## Rattus norvegicus Prcp (Lysosomal Pro-X carboxypeptidase)

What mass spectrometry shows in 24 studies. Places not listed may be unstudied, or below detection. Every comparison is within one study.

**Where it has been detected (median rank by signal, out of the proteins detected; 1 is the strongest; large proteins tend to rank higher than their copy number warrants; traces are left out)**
- NR8383 cells | #1100 of 6000 (1 study)
- intestinal fluid | #300 of 480 (1 study)
- urine | #710 of 1900 (1 study)
- INS-1E cells | #1800 of 10000 (1 study)
- PC12 cells | #1800 of 3900 (1 study)
- cardiac fibroblasts | #1600 of 2800 (1 study)
- cardiomyocytes | #1800 of 3000 (1 study)
- cortical neurons | #2300 of 4700 (1 study)
- lung | #3000 of 7600 (2 studies, 2800 to 3200)
- bone marrow mesenchymal stromal cells | #3000 of 7300 (1 study)
- kidney | #3000 of 7600 (2 studies, 1100 to 5000)
- thymus | #2200 of 3800 (1 study)
- heart primordium | #3200 of 7200 (1 study)
- liver | #2600 of 4600 (3 studies, 1300 to 4300)
- hippocampus | #4100 of 8000 (3 studies, 3200 to 5200)
- cultured neuronal cells | #3600 of 6300 (1 study)
- neurointermediate lobe of pituitary | #4000 of 7300 (2 studies, 3900 to 4200)
- primitive heart tube | #4800 of 7100 (1 study)

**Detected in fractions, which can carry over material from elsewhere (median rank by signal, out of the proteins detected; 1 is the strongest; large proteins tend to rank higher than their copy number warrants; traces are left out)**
- INS-1E cells, membranes | #1300 of 9300 (1 study)

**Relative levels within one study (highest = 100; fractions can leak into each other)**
- microvascular fragment spheroids 100, angiotumoroids 26, tumor cell spheroids 15
- fractions of INS-1E cells: membranes 100, whole 82, nucleus 27, cytoplasm 9

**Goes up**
- Tbx18 transduction vs GFP transduction [neonatal rat ventricular myocytes in culture]: 1.4x (n=5)

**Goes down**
- angiotumoroid (tumor cells plus microvascular fragments) vs microvascular fragment spheroid [angiotumoroids of primary rat breast tumor cells co-cultured with adipose-derived microvascular fragments in low-attachment culture vs spheroids of rat adipose-derived microvascular fragments grown in low-attachment culture]: 3.8x (n=4)
- NHE6 knockout vs wild type [hippocampus of 8.5-month-old male rats]: 1.5x (n=7)

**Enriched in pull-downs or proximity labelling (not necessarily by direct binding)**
- UV crosslinking vs no UV, after pacSph labelling [streptavidin pull-downs of pacSph-labelled sphingolipid-protein complexes from Sgpl1-knockout rat Ins1E cells]: 4.9x (n=4, technical repeats)

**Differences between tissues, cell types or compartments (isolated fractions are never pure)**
- cytoplasm vs total lysate [Rattus norvegicus INS-1E cells]: 12x lower (n=3)
- nucleus vs total lysate [Rattus norvegicus INS-1E cells]: 3.1x lower (n=3)
- lung vs kidney [Rattus norvegicus]: 3x higher (n=4)